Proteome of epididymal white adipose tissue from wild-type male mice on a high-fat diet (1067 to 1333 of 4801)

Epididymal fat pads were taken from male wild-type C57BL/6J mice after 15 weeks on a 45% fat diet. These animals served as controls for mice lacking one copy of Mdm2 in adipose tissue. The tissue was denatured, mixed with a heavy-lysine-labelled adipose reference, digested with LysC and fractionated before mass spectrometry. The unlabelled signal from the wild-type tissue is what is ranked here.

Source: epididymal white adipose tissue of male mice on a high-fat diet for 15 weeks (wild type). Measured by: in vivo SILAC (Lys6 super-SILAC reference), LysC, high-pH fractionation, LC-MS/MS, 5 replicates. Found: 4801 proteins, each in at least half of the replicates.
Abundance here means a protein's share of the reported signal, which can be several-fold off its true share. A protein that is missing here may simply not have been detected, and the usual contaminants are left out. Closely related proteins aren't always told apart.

Dehydrogenase/reductase SDR family member 7 (Dhrs7): 100 ppm; Fragile X messenger ribonucleoprotein 1 (Fmr1): 100 ppm; Dynamin-1-like protein (Dnm1l): 100 ppm; Ubiquitin-conjugating enzyme E2 variant 1 (Ube2v1): 100 ppm; Collagen alpha-2(IV) chain (Col4a2): 100 ppm; Sulfide:quinone oxidoreductase, mitochondrial (Sqor): 100 ppm; Protein phosphatase inhibitor 2 (Ppp1r2): 99 ppm; Inter-alpha-trypsin inhibitor heavy chain H3 (Itih3): 99 ppm; DnaJ homolog subfamily B member 11 (Dnajb11): 99 ppm; Structural maintenance of chromosomes protein 1A (Smc1a): 98 ppm; Carbonic anhydrase 4 (Ca4): 98 ppm; 1-phosphatidylinositol 4,5-bisphosphate phosphodiesterase delta-1 (Plcd1): 98 ppm; rRNA 2'-O-methyltransferase fibrillarin (Fbl): 98 ppm; Afadin (Afdn): 98 ppm; Calponin-1 (Cnn1): 98 ppm; Phosphomannomutase 2 (Pmm2): 98 ppm; Laminin subunit alpha-5 (Lama5): 98 ppm; Lipoma-preferred partner homolog (Lpp): 97 ppm; Ran-specific GTPase-activating protein (Ranbp1): 97 ppm; DnaJ homolog subfamily B member 4 (Dnajb4): 97 ppm; DnaJ homolog subfamily A member 1 (Dnaja1): 97 ppm; Omega-amidase NIT2 (Nit2): 97 ppm; Quinone oxidoreductase (Cryz): 96 ppm; ATP-dependent RNA helicase A (Dhx9): 96 ppm; Guanine nucleotide-binding protein G(I)/G(S)/G(O) subunit gamma-5 (Gng5): 96 ppm; Aldehyde dehydrogenase family 3 member A2 (Aldh3a2): 95 ppm.
NSFL1 cofactor p47 (Nsfl1c): 95 ppm; Small glutamine-rich tetratricopeptide repeat-containing protein alpha (Sgta): 95 ppm; Adenosine 5'-monophosphoramidase HINT2 (Hint2): 95 ppm; Interleukin-1 receptor-associated kinase 4 (Irak4): 95 ppm; 3-oxoacyl-[acyl-carrier-protein] reductase (Cbr4): 94 ppm; Ubiquitin-fold modifier 1 (Ufm1): 94 ppm; Mitogen-activated protein kinase 1 (Mapk1): 94 ppm; Reticulon-3 (Rtn3): 94 ppm; Mitochondrial import inner membrane translocase subunit TIM44 (Timm44): 93 ppm; Major urinary protein 17 (Mup17): 93 ppm; Tensin-3 (Tns3): 93 ppm; Selenoprotein F (Selenof): 93 ppm; Prolyl endopeptidase (Prep): 93 ppm; Coatomer subunit beta (Copb1): 92 ppm; MAP7 domain-containing protein 1 (Map7d1): 92 ppm; Far upstream element-binding protein 2 (Khsrp): 92 ppm; Neutral alpha-glucosidase AB (Ganab): 92 ppm; Nucleobindin-2 (Nucb2): 92 ppm; NADH dehydrogenase [ubiquinone] 1 subunit C2 (Ndufc2): 92 ppm; Eukaryotic translation initiation factor 1A, X-chromosomal (Eif1ax): 92 ppm; Valine--tRNA ligase (Vars1): 91 ppm; Tripeptidyl-peptidase 1 (Tpp1): 91 ppm; NADH dehydrogenase [ubiquinone] 1 beta subcomplex subunit 4 (Ndufb4): 90 ppm; Inosine-5'-monophosphate dehydrogenase 2 (Impdh2): 90 ppm; Methylmalonyl-CoA epimerase, mitochondrial (Mcee): 90 ppm; Protein PRRC1 (Prrc1): 90 ppm.
Phosphatidylinositol transfer protein beta isoform (Pitpnb): 90 ppm; Bcl-2-like protein 13 (Bcl2l13): 90 ppm; LIM and senescent cell antigen-like-containing domain protein 2 (Lims2): 90 ppm; Pigment epithelium-derived factor (Serpinf1): 90 ppm; NAD(P)H-hydrate epimerase (Naxe): 90 ppm; Cytochrome c oxidase subunit 7A2, mitochondrial (Cox7a2): 90 ppm; Myoferlin (Myof): 90 ppm; Lymphocyte-specific protein 1 (Lsp1): 89 ppm; Tyrosine-protein phosphatase non-receptor type 6 (Ptpn6): 89 ppm; Transmembrane protein 120A (Tmem120a): 89 ppm; Lysosome-associated membrane glycoprotein 2 (Lamp2): 89 ppm; Amino acid transporter heavy chain SLC3A2 (Slc3a2): 89 ppm; Spectrin beta chain, erythrocytic (Sptb): 89 ppm; Serine/threonine-protein phosphatase 2A 55 kDa regulatory subunit B alpha isoform (Ppp2r2a): 89 ppm; NADH dehydrogenase [ubiquinone] 1 alpha subcomplex subunit 12 (Ndufa12): 89 ppm; Pyridoxal phosphate homeostasis protein (Plpbp): 88 ppm; Syntaxin-binding protein 3 (Stxbp3): 88 ppm; Methyl-CpG-binding protein 2 (Mecp2): 88 ppm; Protein LZIC (Lzic): 88 ppm; Isopentenyl-diphosphate Delta-isomerase 1 (Idi1): 88 ppm; Inorganic pyrophosphatase 2, mitochondrial (Ppa2): 88 ppm; Collagen alpha-1(I) chain (Col1a1): 87 ppm; Malectin (Mlec): 87 ppm; Perilipin-2 (Plin2): 87 ppm; Mitochondrial 2-oxoglutarate/malate carrier protein (Slc25a11): 87 ppm; Cysteine and histidine-rich domain-containing protein 1 (Chordc1): 86 ppm.
Transforming acidic coiled-coil-containing protein 1 (Tacc1): 86 ppm; Calcineurin B homologous protein 1 (Chp1): 86 ppm; Sorting nexin-3 (Snx3): 86 ppm; Hematopoietic progenitor cell antigen CD34 (Cd34): 86 ppm; Serine hydrolase RBBP9 (Rbbp9): 86 ppm; Tumor protein D52 (Tpd52): 86 ppm; Protein ERGIC-53 (Lman1): 85 ppm; Stathmin (Stmn1): 85 ppm; Mitochondrial dicarboxylate carrier (Slc25a10): 85 ppm; Chromodomain-helicase-DNA-binding protein 4 (Chd4): 85 ppm; Eukaryotic translation initiation factor 5B (Eif5b): 85 ppm; Aldehyde dehydrogenase family 3 member B2 (Aldh3b2/Aldh3b3): 85 ppm; Inter-alpha-trypsin inhibitor heavy chain H1 (Itih1): 85 ppm; Bifunctional coenzyme A synthase (Coasy): 85 ppm; Polypyrimidine tract-binding protein 3 (Ptbp3): 85 ppm; Flavin-containing monooxygenase 1 (Fmo1): 85 ppm; Protein HTATIP2 (Htatip2): 84 ppm; Ras-related protein Rab-5C (Rab5c): 84 ppm; Indolethylamine N-methyltransferase (Inmt): 84 ppm; Dolichyl-diphosphooligosaccharide--protein glycosyltransferase 48 kDa subunit (Ddost): 84 ppm; Hydroxymethylglutaryl-CoA synthase, cytoplasmic (Hmgcs1): 84 ppm; Caspase-8 (Casp8): 84 ppm; Keratin, type I cytoskeletal 18 (Krt18): 83 ppm; Signal transducer and activator of transcription 1 (Stat1): 83 ppm; DNA damage-binding protein 1 (Ddb1): 83 ppm; Protein DEK (Dek): 83 ppm.
D-dopachrome decarboxylase (Ddt): 82 ppm; 26S proteasome non-ATPase regulatory subunit 6 (Psmd6): 82 ppm; Acetyl-CoA carboxylase 2 (Acacb): 82 ppm; Sepiapterin reductase (Spr): 82 ppm; Beta-arrestin-1 (Arrb1): 82 ppm; ATP-dependent RNA helicase DDX19A (Ddx19a): 82 ppm; KN motif and ankyrin repeat domain-containing protein 2 (Kank2): 82 ppm; Peptidyl-prolyl cis-trans isomerase C (Ppic): 82 ppm; Enhancer of rudimentary homolog (Erh): 81 ppm; Ferrochelatase, mitochondrial (Fech): 81 ppm; Protein 4.1 (Epb41): 81 ppm; Guanine nucleotide-binding protein G(I)/G(S)/G(T) subunit beta-2 (Gnb2): 81 ppm; Sorting and assembly machinery component 50 homolog (Samm50): 81 ppm; Sorbin and SH3 domain-containing protein 2 (Sorbs2): 81 ppm; Fatty acid-binding protein, liver (Fabp1): 81 ppm; Serine/threonine-protein kinase OSR1 (Oxsr1): 80 ppm; cAMP-dependent protein kinase type I-alpha regulatory subunit (Prkar1a): 80 ppm; Small ribosomal subunit protein eS27 (Rps27): 80 ppm; Mitochondrial carnitine/acylcarnitine carrier protein (Slc25a20): 80 ppm; Jupiter microtubule associated homolog 2 (Jpt2): 79 ppm; 26S proteasome non-ATPase regulatory subunit 1 (Psmd1): 79 ppm; U1 small nuclear ribonucleoprotein 70 kDa (Snrnp70): 79 ppm; Eukaryotic translation initiation factor 1 (Eif1/Eif1b): 79 ppm; SAP domain-containing ribonucleoprotein (Sarnp): 79 ppm; Rho-associated protein kinase 1 (Rock1): 79 ppm; Myoglobin (Mb): 78 ppm.
Ubiquitin thioesterase OTUB1 (Otub1): 78 ppm; Unconventional myosin-VI (Myo6): 78 ppm; Signal recognition particle subunit SRP54 (Srp54): 78 ppm; Matrin-3 (Matr3): 78 ppm; Guanine nucleotide-binding protein G(q) subunit alpha (Gnaq): 77 ppm; Carboxypeptidase Q (Cpq): 77 ppm; RuvB-like 2 (Ruvbl2): 77 ppm; Procathepsin L (Ctsl): 77 ppm; Serine/threonine-protein phosphatase 2A activator (Ptpa): 77 ppm; Trans-L-3-hydroxyproline dehydratase (L3hypdh): 77 ppm; Palmitoyl-protein thioesterase 1 (Ppt1): 77 ppm; Histone-binding protein RBBP4 (Rbbp4): 76 ppm; Inositol monophosphatase 1 (Impa1): 76 ppm; Acyl-protein thioesterase 1 (Lypla1): 76 ppm; Brain acid soluble protein 1 (Basp1): 76 ppm; Fascin (Fscn1): 76 ppm; Myeloid-derived growth factor (Mydgf): 76 ppm; OCIA domain-containing protein 1 (Ociad1): 76 ppm; Insulin-degrading enzyme (Ide): 75 ppm; ADP-sugar pyrophosphatase (Nudt5): 75 ppm; Sodium/potassium-transporting ATPase subunit beta-3 (Atp1b3): 75 ppm; Ubiquitin-conjugating enzyme E2 K (Ube2k): 75 ppm; RNA transcription, translation and transport factor protein (RTRAF): 75 ppm; Nuclear protein localization protein 4 homolog (Nploc4): 75 ppm; MICOS complex subunit Mic25 (Chchd6): 75 ppm; Delta-sarcoglycan (Sgcd): 75 ppm.
Dehydrogenase/reductase SDR family member 1 (Dhrs1): 75 ppm; Zyxin (Zyx): 75 ppm; Keratin, type II cytoskeletal 7 (Krt7): 75 ppm; Low molecular weight phosphotyrosine protein phosphatase (Acp1): 75 ppm; Sideroflexin-1 (Sfxn1): 75 ppm; Small nuclear ribonucleoprotein Sm D3 (Snrpd3): 75 ppm; Acylphosphatase-1 (Acyp1): 75 ppm; V-type proton ATPase subunit D (Atp6v1d): 75 ppm; AMP deaminase 3 (Ampd3): 75 ppm; Aldo-keto reductase family 1 member B7 (Akr1b7): 74 ppm; Microtubule-actin cross-linking factor 1, isoforms 1/2/3/4 (Macf1): 74 ppm; Tubulin-folding cofactor B (Tbcb): 74 ppm; Protein Hook homolog 3 (Hook3): 74 ppm; Trans-1,2-dihydrobenzene-1,2-diol dehydrogenase (Dhdh): 74 ppm; UDP-glucose 6-dehydrogenase (Ugdh): 74 ppm; Lysosomal protective protein (Ctsa): 74 ppm; Paralemmin-1 (Palm): 74 ppm; Apoptotic chromatin condensation inducer in the nucleus (Acin1): 73 ppm; Arginine--tRNA ligase, cytoplasmic (Rars1): 73 ppm; Sorting nexin-9 (Snx9): 73 ppm; Syntaxin-12 (Stx12): 73 ppm; C-Jun-amino-terminal kinase-interacting protein 4 (Spag9): 73 ppm; Integrin alpha-7 (Itga7): 73 ppm; 3-ketoacyl-CoA thiolase A, peroxisomal (Acaa1a): 72 ppm; Myomesin-1 (Myom1): 72 ppm; Stromal interaction molecule 1 (Stim1): 72 ppm.
DNA topoisomerase 2-beta (Top2b): 72 ppm; Cathepsin Z (Ctsz): 72 ppm; Chromobox protein homolog 3 (Cbx3): 72 ppm; Epidermal growth factor receptor substrate 15 (Eps15): 71 ppm; NADH dehydrogenase [ubiquinone] 1 alpha subcomplex subunit 13 (Ndufa13): 71 ppm; NADH dehydrogenase [ubiquinone] iron-sulfur protein 2, mitochondrial (Ndufs2): 71 ppm; NAD(P) transhydrogenase, mitochondrial (Nnt): 71 ppm; Vacuolar protein sorting-associated protein VTA1 homolog (Vta1): 71 ppm; Myosin-8 (Myh8): 71 ppm; Glycerol-3-phosphate dehydrogenase 1-like protein (Gpd1l): 71 ppm; UV excision repair protein RAD23 homolog B (Rad23b): 71 ppm; RNA-binding protein Raly (Raly): 71 ppm; Troponin C, skeletal muscle (Tnnc2): 71 ppm; Stomatin-like protein 2, mitochondrial (Stoml2): 71 ppm; von Willebrand factor (Vwf): 71 ppm; NADH dehydrogenase [ubiquinone] 1 beta subcomplex subunit 5, mitochondrial (Ndufb5): 71 ppm; Heme oxygenase 2 (Hmox2): 71 ppm; Far upstream element-binding protein 1 (Fubp1): 71 ppm; V-type proton ATPase subunit C 1 (Atp6v1c1): 70 ppm; Flotillin-2 (Flot2): 70 ppm; Twinfilin-2 (Twf2): 70 ppm; Eukaryotic translation initiation factor 3 subunit M (Eif3m): 70 ppm; Integrin beta-2 (Itgb2): 70 ppm; Regulator of microtubule dynamics protein 1 (Rmdn1): 70 ppm; N(G),N(G)-dimethylarginine dimethylaminohydrolase 1 (Ddah1): 70 ppm; Proteasome subunit beta type-5 (Psmb5): 70 ppm.
Inosine triphosphate pyrophosphatase (Itpa): 70 ppm; Treacle protein (Tcof1): 70 ppm; DnaJ homolog subfamily C member 3 (Dnajc3): 70 ppm; UBX domain-containing protein 1 (Ubxn1): 69 ppm; Protein NipSnap homolog 3B (Nipsnap3b): 69 ppm; Lipid transferase CIDEC (Cidec): 69 ppm; SUMO-activating enzyme subunit 2 (Uba2): 69 ppm; Heterogeneous nuclear ribonucleoprotein U-like protein 1 (Hnrnpul1): 69 ppm; Constitutive coactivator of PPAR-gamma-like protein 1 (FAM120A): 69 ppm; RuvB-like 1 (Ruvbl1): 69 ppm; Ubiquitin-conjugating enzyme E2 D3 (Ube2d3): 69 ppm; Asparagine synthetase [glutamine-hydrolyzing] (Asns): 69 ppm; Protein lin-7 homolog C (Lin7c): 69 ppm; THO complex subunit 4 (Alyref): 69 ppm; Vesicle-associated membrane protein 3 (Vamp3/Vamp2): 69 ppm; Beta-glucuronidase (Gusb): 69 ppm; Alpha-aminoadipic semialdehyde dehydrogenase (Aldh7a1): 69 ppm; Eukaryotic translation initiation factor 3 subunit L (Eif3l): 68 ppm; Myosin-3 (Myh3): 68 ppm; Mesencephalic astrocyte-derived neurotrophic factor (Manf): 68 ppm; Rho GTPase-activating protein 18 (Arhgap18): 68 ppm; Ubiquitin-fold modifier-conjugating enzyme 1 (Ufc1): 68 ppm; CTP synthase 2 (Ctps2): 68 ppm; Ribose-5-phosphate isomerase (Rpia): 68 ppm; ADP-ribosylation factor-binding protein GGA1 (Gga1): 67 ppm; Small nuclear ribonucleoprotein Sm D1 (Snrpd1): 67 ppm.
Elongation factor G, mitochondrial (Gfm1): 67 ppm; 14 kDa phosphohistidine phosphatase (Phpt1): 67 ppm; Sec1 family domain-containing protein 1 (Scfd1): 67 ppm; Ganglioside GM2 activator (Gm2a): 67 ppm; Gamma-soluble NSF attachment protein (Napg): 67 ppm; SUMO-activating enzyme subunit 1 (Sae1): 67 ppm; Hexokinase-1 (Hk1): 67 ppm; Guanine nucleotide-binding protein subunit alpha-11 (Gna11): 67 ppm; STE20-like serine/threonine-protein kinase (Slk): 67 ppm; Proteasome subunit beta type-2 (Psmb2): 67 ppm; Copine-1 (Cpne1): 66 ppm; Eukaryotic translation initiation factor 4 gamma 2 (Eif4g2): 66 ppm; Endoplasmic reticulum aminopeptidase 1 (Erap1): 66 ppm; ATP-dependent clpX-like chaperone, mitochondrial (Clpx): 66 ppm; ATP synthase F(0) complex subunit j, mitochondrial (Atp5mj): 66 ppm; Heat shock-related 70 kDa protein 2 (Hspa2): 66 ppm; Ig gamma-2A chain C region, A allele (Ighg/Ighg2a): 65 ppm; Aspartyl aminopeptidase (Dnpep): 65 ppm; Peroxidasin homolog (Pxdn): 65 ppm; N-alpha-acetyltransferase 15, NatA auxiliary subunit (Naa15): 65 ppm; Iron-sulfur cluster assembly enzyme ISCU (Iscu): 65 ppm; Growth factor receptor-bound protein 2 (Grb2): 65 ppm; 6-phosphogluconolactonase (Pgls): 65 ppm; Aldehyde oxidase 1 (Aox1): 64 ppm; Tripeptidyl-peptidase 2 (Tpp2): 64 ppm; Deoxynucleotidyltransferase terminal-interacting protein 2 (Dnttip2): 64 ppm.
H-2 class II histocompatibility antigen, A-U alpha chain (H2-Aa): 64 ppm; Sphingosine-1-phosphate lyase 1 (Sgpl1): 64 ppm; 182 kDa tankyrase-1-binding protein (Tnks1bp1): 64 ppm; Reticulocalbin-1 (Rcn1): 64 ppm; Cytoglobin (Cygb): 64 ppm; Large ribosomal subunit protein bL12m (Mrpl12): 64 ppm; Calcium-regulated heat stable protein 1 (Carhsp1): 63 ppm.